Title: Mus musculus Ptpn3 (Tyrosine-protein phosphatase non-receptor type 3) [A2ALK8]

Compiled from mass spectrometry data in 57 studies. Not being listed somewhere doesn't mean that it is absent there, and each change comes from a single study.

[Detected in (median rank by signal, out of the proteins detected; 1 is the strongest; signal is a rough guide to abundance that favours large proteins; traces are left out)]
• MIN6 cells	#2400 of 8300 (1 study)
• thalamus	#2500 of 8800 (1 study)
• muscle-tendon junction	#1800 of 3400 (1 study)
• skeletal muscle	#2000 of 3500 (2 studies, 1500 to 2500)
• small intestine	#3000 of 6900 (1 study)
• soleus muscle	#2700 of 5100 (2 studies, 2600 to 2700)
• colon epithelial cells	#3500 of 7300 (2 studies, 2500 to 4400)
• intestinal epithelial cells	#3500 of 7300 (1 study)
• cerebral cortex	#3600 of 7600 (2 studies)
• hippocampus	#3300 of 6000 (7 studies, 2000 to 4600)
• prefrontal cortex	#3700 of 6300 (2 studies, 3500 to 3900)
• striatum	#3600 of 5800 (2 studies, 3300 to 3900)
• liver	#4300 of 7600 (8 studies, middle half 3900 to 4500)
• kidney tubules	#3700 of 5600 (1 study)
• brain	#4300 of 7600 (5 studies, 3000 to 5100)
• Hepa 1-6 cells	#4100 of 6100 (2 studies, 3000 to 5200)
• colon epithelium (Mus musculus with Citrobacter rodentium)	#4400 of 6300 (1 study)
• pancreas	#5000 of 7900 (1 study)
• paw skin	#4700 of 6900 (2 studies, 4300 to 5100)
• large intestine	#5000 of 7300 (1 study)
• colon	#5800 of 8800 (1 study)
• glomeruli	#6600 of 9700 (1 study)

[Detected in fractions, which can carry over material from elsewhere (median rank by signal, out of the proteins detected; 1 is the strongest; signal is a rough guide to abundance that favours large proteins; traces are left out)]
• hippocampus, cytosol	#2300 of 7800 (1 study)

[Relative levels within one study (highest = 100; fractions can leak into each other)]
• hippocampus 100, septum 86, striatum 76, frontal cortex 75, down to cerebellum 42

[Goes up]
• anti-IgM + anti-CD40 + IL-4 (40 h) vs naive [B cells purified from lymph nodes of adult C57BL/6 mice]: quantified only in IgM + CD40 + IL-4 (n=3)
• anti-IgM + IL-4 (40 h) vs naive [B cells purified from lymph nodes of adult C57BL/6 mice]: quantified only in IgM + IL-4 (n=3)
• 4 weeks vs 1 week of age [brain of C57BL/6J mice]: quantified only in 4 weeks (n=9)
• Usp30 knockout vs wild type, both restimulated with anti-CD3 for 4.5 h [in vitro activated cytotoxic T lymphocytes from mouse, maintained in IL-2]: 1.6x (n=4)
• 48 h of epiblast-like cell induction vs untreated [mouse embryonic stem cells (E14TG2a) differentiated towards epiblast-like cells]: quantified only in 48 h (n=4)
• 72 h of epiblast-like cell induction vs untreated [mouse embryonic stem cells (E14TG2a) differentiated towards epiblast-like cells]: quantified only in 72 h (n=4)
• 4 weeks vs 1 week of age [kidney of C57BL/6J mice]: 1.8x (n=10)
• IgE and IL-33 vs untreated [cultured primary mouse mast cells]: 1.7x (n=4)
• cerulein-induced acute pancreatitis vs sham [pancreas of mice]: 1.8x (n=6)

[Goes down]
• wild-type C. rodentium-attached cells (6 dpi) vs uninfected [EpCAM+ colonic epithelial cells sorted from distal colon of C57BL/6 mice]: 1.6x (n=3)
• CRM12 C. rodentium-attached cells (6 dpi) vs uninfected [EpCAM+ colonic epithelial cells sorted from distal colon of C57BL/6 mice]: 1.6x (n=3)
• CYLD-deficient vs wild-type, day 3 of reprogramming [mouse embryonic fibroblasts and early iPSC colonies during reprogramming with Yamanaka factors]: quantified only in WT day 3 (n=3)
• wild-type Citrobacter rodentium infection vs uninfected [intestinal epithelial cells isolated from the colon of mice]: 1.4x (n=2)
• Slc6a6 (TauT) knockout vs wild type [Lin-negative leukemia stem cells sorted from spleens of leukemic mice]: 2.1x (n=5)
• Pkp2 conditional knockout vs control [right ventricle of mice]: 1.7x (n=5)

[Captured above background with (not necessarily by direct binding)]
• CD6-Strep-tag pull-down vs untagged wild-type control, both unstimulated [Strep-Tactin pull-downs from long-term expanded primary CD4+ T cells of C57BL/6 mice]: quantified only in CD6 unstimulated (n=5)

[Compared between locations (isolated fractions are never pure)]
• tendon vs central muscle [soleus muscle of mice, dissected into parts]: 4.1x lower (n=4)

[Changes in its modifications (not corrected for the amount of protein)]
• S357 and/or S359 phosphorylation (A2ALK8): 4OHT induction of cRAF-ErT2 (2 h) vs non-induced, both with DMSO [Erk1-knockout, Erk2-null mouse embryonic stem cells expressing analogue-sensitive Erk2 Q103A and inducible cRAF-ErT2]: 2.7x higher (n=3)
• Y324 phosphotyrosine (A2ALK8): Fgfr2 lacking exon 18 vs full-length Fgfr2 [mouse NMuMG mammary epithelial cells stably expressing the indicated construct]: 1.9x higher (n=3)
• Y676 phosphotyrosine (A2ALK8): Fgfr2 lacking exon 18 vs full-length Fgfr2 [mouse NMuMG mammary epithelial cells stably expressing the indicated construct]: 1.9x lower (n=3)